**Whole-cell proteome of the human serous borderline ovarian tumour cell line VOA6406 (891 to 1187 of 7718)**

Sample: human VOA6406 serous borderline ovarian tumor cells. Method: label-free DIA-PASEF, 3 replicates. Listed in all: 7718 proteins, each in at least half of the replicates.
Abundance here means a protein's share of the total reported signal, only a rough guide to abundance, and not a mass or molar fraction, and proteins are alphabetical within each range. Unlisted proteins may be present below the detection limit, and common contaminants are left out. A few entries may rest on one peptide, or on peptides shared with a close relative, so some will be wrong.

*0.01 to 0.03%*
  ABHD14B – Putative protein-lysine deacylase ABHD14B
  ACAA2 – 3-ketoacyl-CoA thiolase, mitochondrial
  ACADSB – Short/branched chain specific acyl-CoA dehydrogenase, mitochondrial
  ACAT1 – Acetyl-CoA acetyltransferase, mitochondrial
  ACIN1 – Apoptotic chromatin condensation inducer in the nucleus
  ACO2 – Aconitate hydratase, mitochondrial
  ACTG2 – Actin, gamma-enteric smooth muscle
  ACTR1B – Beta-centractin
  ADAR – Double-stranded RNA-specific adenosine deaminase
  AHSA1 – Activator of 90 kDa heat shock protein ATPase homolog 1
  AIMP1 – Aminoacyl tRNA synthase complex-interacting multifunctional protein 1
  ALDH1B1 – Aldehyde dehydrogenase X, mitochondrial
  ALDH7A1 – Alpha-aminoadipic semialdehyde dehydrogenase
  AP1B1 – AP-1 complex subunit beta-1
  AP2A1 – AP-2 complex subunit alpha-1
  AP2B1 – AP-2 complex subunit beta
  AP3S1 – AP-3 complex subunit sigma-1
  APMAP – Adipocyte plasma membrane-associated protein
  APRT – Adenine phosphoribosyltransferase
  ARHGAP18 – Rho GTPase-activating protein 18
  ARL1 – ADP-ribosylation factor-like protein 1
  ARL8B – ADP-ribosylation factor-like protein 8B
  ARPP19 – cAMP-regulated phosphoprotein 19
  ATP5F1D – ATP synthase F(1) complex subunit delta, mitochondrial
  ATP5IF1 – ATPase inhibitor, mitochondrial
  ATP5ME – ATP synthase F(0) complex subunit e, mitochondrial
  ATP5MG – ATP synthase F(0) complex subunit g, mitochondrial
  ATP5MK – ATP synthase F(0) complex subunit k, mitochondrial
  BAG3 – BAG family molecular chaperone regulator 3
  BAG6 – Large proline-rich protein BAG6
  BCAP31 – B-cell receptor-associated protein 31
  BCAR1 – Breast cancer anti-estrogen resistance protein 1
  BCCIP – BRCA2 and CDKN1A-interacting protein
  BCLAF1 – Bcl-2-associated transcription factor 1
  BIN1 – Myc box-dependent-interacting protein 1
  BLVRB – Flavin reductase (NADPH)
  BRD10 – Uncharacterized bromodomain-containing protein 10
  BRI3BP – BRI3-binding protein
  BTF3 – Transcription factor BTF3
  BZW1 – eIF5-mimic protein 2
  C11orf98 – Uncharacterized protein C11orf98
  CAD – Multifunctional protein CAD
  CALB1 – Calbindin
  CALD1 – Caldesmon
  CAPN2 – Calpain-2 catalytic subunit
  CAPNS1 – Calpain small subunit 1
  CAPRIN1 – Caprin-1
  CAPZB – F-actin-capping protein subunit beta
  CARHSP1 – Calcium-regulated heat-stable protein 1
  CBFB – Core-binding factor subunit beta
  CBR1 – Carbonyl reductase [NADPH] 1
  CCDC6 – Coiled-coil domain-containing protein 6
  CD46 – Membrane cofactor protein
  CD59 – CD59 glycoprotein
  CDC5L – Cell division cycle 5-like protein
  CDCP1 – CUB domain-containing protein 1
  CHD4 – Chromodomain-helicase-DNA-binding protein 4
  CHID1 – Chitinase domain-containing protein 1
  CHLSN – Protein cholesin
  CHMP4B – Charged multivesicular body protein 4b
  CIAPIN1 – Anamorsin
  CLIC4 – Chloride intracellular channel protein 4
  CNPY2 – Protein canopy homolog 2
  CORO1B – Coronin-1B
  COX8A – Cytochrome c oxidase subunit 8A, mitochondrial
  CPOX – Oxygen-dependent coproporphyrinogen-III oxidase, mitochondrial
  CPSF7 – Cleavage and polyadenylation specificity factor subunit 7
  CREB1 – Cyclic AMP-responsive element-binding protein 1
  CRIP2 – Cysteine-rich protein 2
  CSRP1 – Cysteine and glycine-rich protein 1
  CYC1 – Cytochrome c1, heme protein, mitochondrial
  CYFIP1 – Cytoplasmic FMR1-interacting protein 1
  DAP – Death-associated protein 1
  DAP3 – Small ribosomal subunit protein mS29
  DDX19A – ATP-dependent RNA helicase DDX19A
  DDX46 – Probable ATP-dependent RNA helicase DDX46
  DENR – Density-regulated protein
  DKC1 – H/ACA ribonucleoprotein complex subunit DKC1
  DR1 – Protein Dr1
  DYNLL1 – Dynein light chain 1, cytoplasmic
  EBNA1BP2 – Probable rRNA-processing protein EBP2
  ECH1 – Delta(3,5)-Delta(2,4)-dienoyl-CoA isomerase, mitochondrial
  EEA1 – Early endosome antigen 1
  EIF2A – Eukaryotic translation initiation factor 2A
  EIF4A2 – Eukaryotic initiation factor 4A-II
  EIF4A3 – Eukaryotic initiation factor 4A-III
  EIF4H – Eukaryotic translation initiation factor 4H
  EIF5B – Eukaryotic translation initiation factor 5B
  ELOB – Elongin-B
  EPPK1 – Epiplakin
  EPS15L1 – Epidermal growth factor receptor substrate 15-like 1
  ERO1A – ERO1-like protein alpha
  FAF2 – FAS-associated factor 2
  FIP1L1 – Pre-mRNA 3'-end-processing factor FIP1
  FLOT1 – Flotillin-1
  GARS1 – Glycine--tRNA ligase
  GBE1 – 1,4-alpha-glucan-branching enzyme
  GLO1 – Lactoylglutathione lyase
  GNA11 – Guanine nucleotide-binding protein subunit alpha-11
  GPS1 – COP9 signalosome complex subunit 1
  GRB2 – Growth factor receptor-bound protein 2
  GRPEL1 – GrpE protein homolog 1, mitochondrial
  GSTK1 – Glutathione S-transferase kappa 1
  GTPBP4 – GTP-binding protein 4
  HADHA – Trifunctional enzyme subunit alpha, mitochondrial
  HDLBP – Vigilin
  HEBP1 – Heme-binding protein 1
  HGS – Hepatocyte growth factor-regulated tyrosine kinase substrate
  HIBADH – 3-hydroxyisobutyrate dehydrogenase, mitochondrial
  HNRNPUL1 – Heterogeneous nuclear ribonucleoprotein U-like protein 1
  HNRNPUL2 – Heterogeneous nuclear ribonucleoprotein U-like protein 2
  HPRT1 – Hypoxanthine-guanine phosphoribosyltransferase
  HSD17B10 – 3-hydroxyacyl-CoA dehydrogenase type-2
  HSD17B4 – Peroxisomal multifunctional enzyme type 2
  HSPA4 – Heat shock 70 kDa protein 4
  HUWE1 – E3 ubiquitin-protein ligase HUWE1
  HYOU1 – Hypoxia up-regulated protein 1
  IFITM3 – Interferon-induced transmembrane protein 3
  IKBIP – Inhibitor of nuclear factor kappa-B kinase-interacting protein
  IPO4 – Importin-4
  IRF2BP2 – Interferon regulatory factor 2-binding protein 2
  ISYNA1 – Inositol-3-phosphate synthase 1
  ITGB6 – Integrin beta-6
  IWS1 – Protein IWS1 homolog
  JUP – Junction plakoglobin
  LARS1 – Leucine--tRNA ligase, cytoplasmic
  LBR – Delta(14)-sterol reductase LBR
  LIMA1 – LIM domain and actin-binding protein 1
  LMAN1 – Protein ERGIC-53
  LTA4H – Leukotriene A-4 hydrolase
  LUC7L3 – Luc7-like protein 3
  LYPLA1 – Acyl-protein thioesterase 1
  MAL2 – Protein MAL2
  MANF – Mesencephalic astrocyte-derived neurotrophic factor
  MAPK1 – Mitogen-activated protein kinase 1
  MCM4 – DNA replication licensing factor MCM4
  MCM7 – DNA replication licensing factor MCM7
  ME2 – NAD-dependent malic enzyme, mitochondrial
  MISP – Mitotic interactor and substrate of PLK1
  MOGS – Mannosyl-oligosaccharide glucosidase
  MRPL19 – Large ribosomal subunit protein bL19m
  MRPL46 – Large ribosomal subunit protein mL46
  MRPS23 – Small ribosomal subunit protein mS23
  MRPS34 – Small ribosomal subunit protein mS34
  MRRF – Ribosome-recycling factor, mitochondrial
  MTA2 – Metastasis-associated protein MTA2
  MTCH2 – Mitochondrial carrier homolog 2
  MTHFD1L – Monofunctional C1-tetrahydrofolate synthase, mitochondrial
  MTREX – Exosome RNA helicase MTR4
  MYBBP1A – Myb-binding protein 1A
  NAE1 – NEDD8-activating enzyme E1 regulatory subunit
  NAPA – Alpha-soluble NSF attachment protein
  NAPRT – Nicotinate phosphoribosyltransferase
  NAT10 – RNA cytidine acetyltransferase
  NCLN – BOS complex subunit NCLN
  NDUFA10 – NADH dehydrogenase [ubiquinone] 1 alpha subcomplex subunit 10, mitochondrial
  NDUFA13 – NADH dehydrogenase [ubiquinone] 1 alpha subcomplex subunit 13
  NDUFA8 – NADH dehydrogenase [ubiquinone] 1 alpha subcomplex subunit 8
  NDUFA9 – NADH dehydrogenase [ubiquinone] 1 alpha subcomplex subunit 9, mitochondrial
  NDUFB10 – NADH dehydrogenase [ubiquinone] 1 beta subcomplex subunit 10
  NDUFB3 – NADH dehydrogenase [ubiquinone] 1 beta subcomplex subunit 3
  NDUFV1 – NADH dehydrogenase [ubiquinone] flavoprotein 1, mitochondrial
  NFIC – Nuclear factor 1 C-type
  NGDN – Neuroguidin
  NIPSNAP1 – Protein NipSnap homolog 1
  NIT2 – Omega-amidase NIT2
  NLRP3 – NACHT, LRR and PYD domains-containing protein 3
  NOP56 – Nucleolar protein 56
  NUBP1 – Cytosolic Fe-S cluster assembly factor NUBP1
  NUDC – Nuclear migration protein nudC
  NUDCD1 – NudC domain-containing protein 1
  NUDT21 – Cleavage and polyadenylation specificity factor subunit 5
  NUMA1 – Nuclear mitotic apparatus protein 1
  NUP155 – Nuclear pore complex protein Nup155
  NUP210 – Nuclear pore membrane glycoprotein 210
  NUP50 – Nuclear pore complex protein Nup50
  NUTF2 – Nuclear transport factor 2
  OPA1 – Dynamin-like GTPase OPA1, mitochondrial
  OXSR1 – Serine/threonine-protein kinase OSR1
  PACSIN2 – Protein kinase C and casein kinase substrate in neurons protein 2
  PAK2 – Serine/threonine-protein kinase PAK 2
  PALM2AKAP2 – PALM2-AKAP2 fusion protein
  PAXX – Protein PAXX
  PBDC1 – Protein PBDC1
  PCMT1 – Protein-L-isoaspartate(D-aspartate) O-methyltransferase
  PDCD5 – Programmed cell death protein 5
  PDXK – Pyridoxal kinase
  PFDN1 – Prefoldin subunit 1
  PFDN2 – Prefoldin subunit 2
  PFKM – ATP-dependent 6-phosphofructokinase, muscle type
  PGLS – 6-phosphogluconolactonase
  PGM3 – Phosphoacetylglucosamine mutase
  PIN4 – Peptidyl-prolyl cis-trans isomerase NIMA-interacting 4
  PIP4K2C – Phosphatidylinositol 5-phosphate 4-kinase type-2 gamma
  PKP2 – Plakophilin-2
  PKP3 – Plakophilin-3
  PLPBP – Pyridoxal phosphate homeostasis protein
  PML – Protein PML
  PNN – Pinin
  PNP – Purine nucleoside phosphorylase
  PNPO – Pyridoxine-5'-phosphate oxidase
  PPM1G – Protein phosphatase 1G
  PPP1CB – Serine/threonine-protein phosphatase PP1-beta catalytic subunit
  PPP1R12A – Protein phosphatase 1 regulatory subunit 12A
  PQBP1 – Polyglutamine-binding protein 1
  PRPF40A – Pre-mRNA-processing factor 40 homolog A
  PRPF6 – Pre-mRNA-processing factor 6
  PRPF8 – Pre-mRNA-processing-splicing factor 8
  PSIP1 – PC4 and SFRS1-interacting protein
  PSMA7 – Proteasome subunit alpha type-7
  PSMB1 – Proteasome subunit beta type-1
  PSMB5 – Proteasome subunit beta type-5
  PSMB8 – Proteasome subunit beta type-8
  PSMD3 – 26S proteasome non-ATPase regulatory subunit 3
  PSME2 – Proteasome activator complex subunit 2
  PSME3 – Proteasome activator complex subunit 3
  PTBP3 – Polypyrimidine tract-binding protein 3
  PTCD3 – Small ribosomal subunit protein mS39
  PTMA – Prothymosin alpha
  PTPN11 – Tyrosine-protein phosphatase non-receptor type 11
  PURA – Transcriptional activator protein Pur-alpha
  PXN – Paxillin
  PYCARD – Apoptosis-associated speck-like protein containing a CARD
  PYGL – Glycogen phosphorylase, liver form
  RAB1B – Ras-related protein Rab-1B
  RALY – RNA-binding protein Raly
  RAP1B – Ras-related protein Rap-1b
  RAP2C – Ras-related protein Rap-2c
  RBBP7 – Histone-binding protein RBBP7
  RBM10 – RNA-binding protein 10
  RCC1 – Regulator of chromosome condensation
  RECQL – ATP-dependent DNA helicase Q1
  RNPS1 – RNA-binding protein with serine-rich domain 1
  RPL36 – Large ribosomal subunit protein eL36
  RPRD1B – Regulation of nuclear pre-mRNA domain-containing protein 1B
  RPS10 – Small ribosomal subunit protein eS10
  RPS15 – Small ribosomal subunit protein uS19
  RPS21 – Small ribosomal subunit protein eS21
  RPS28 – Small ribosomal subunit protein eS28
  RRP1 – Ribosomal RNA processing protein 1 homolog A
  RTCB – RNA-splicing ligase RtcB homolog
  SARS1 – Serine--tRNA ligase, cytoplasmic
  SCAMP3 – Secretory carrier-associated membrane protein 3
  SCAND3 – SCAN domain-containing protein 3
  SCEL – Sciellin
  SEC31A – Protein transport protein Sec31A
  SERPINB1 – Leukocyte elastase inhibitor
  SERPINB5 – Serpin B5
  SF3A2 – Splicing factor 3A subunit 2
  SF3A3 – Splicing factor 3A subunit 3
  SFXN1 – Sideroflexin-1
  SHMT1 – Serine hydroxymethyltransferase, cytosolic
  SIPA1 – Signal-induced proliferation-associated protein 1
  SKIC8 – Superkiller complex protein 8
  SLC25A24 – Mitochondrial adenyl nucleotide antiporter SLC25A24
  SMARCC2 – SWI/SNF complex subunit SMARCC2
  SMC3 – Structural maintenance of chromosomes protein 3
  SNRPC – U1 small nuclear ribonucleoprotein C
  SNRPD1 – Small nuclear ribonucleoprotein Sm D1
  SNRPD3 – Small nuclear ribonucleoprotein Sm D3
  SNRPF – Small nuclear ribonucleoprotein F
  SNW1 – SNW domain-containing protein 1
  SNX6 – Sorting nexin-6
  SP100 – Nuclear autoantigen Sp-100
  STAMBP – STAM-binding protein
  STAU1 – Double-stranded RNA-binding protein Staufen homolog 1
  STOM – Stomatin
  STX2 – Syntaxin-2
  STX7 – Syntaxin-7
  SUCLG2 – Succinate--CoA ligase [GDP-forming] subunit beta, mitochondrial
  TCERG1 – Transcription elongation regulator 1
  TEX264 – Testis-expressed protein 264
  TIMM44 – Mitochondrial import inner membrane translocase subunit TIM44
  TJP1 – Tight junction protein 1
  TJP2 – Tight junction protein 2
  TKFC – Triokinase/FMN cyclase
  TMEM165 – Putative divalent cation/proton antiporter TMEM165
  TMEM205 – Transmembrane protein 205
  TMSB4X – Thymosin beta-4
  TNFAIP2 – Tumor necrosis factor alpha-induced protein 2
  TP53I3 – Quinone oxidoreductase PIG3
  TWF2 – Twinfilin-2
  TXNL1 – Thioredoxin-like protein 1
  U2SURP – U2 snRNP-associated SURP motif-containing protein
  UBL5 – Ubiquitin-like protein 5
  UBTF – Nucleolar transcription factor 1
  UCHL3 – Ubiquitin carboxyl-terminal hydrolase isozyme L3
  UGDH – UDP-glucose 6-dehydrogenase
  UGGT1 – UDP-glucose:glycoprotein glucosyltransferase 1
  UGP2 – UTP--glucose-1-phosphate uridylyltransferase
  UQCRFS1 – Cytochrome b-c1 complex subunit Rieske, mitochondrial
  USO1 – General vesicular transport factor p115
  USP10 – Ubiquitin carboxyl-terminal hydrolase 10
  VPS29 – Vacuolar protein sorting-associated protein 29
  YARS1 – Tyrosine--tRNA ligase, cytoplasmic
  YY1 – Transcriptional repressor protein YY1
  ZC3HAV1 – Zinc finger CCCH-type antiviral protein 1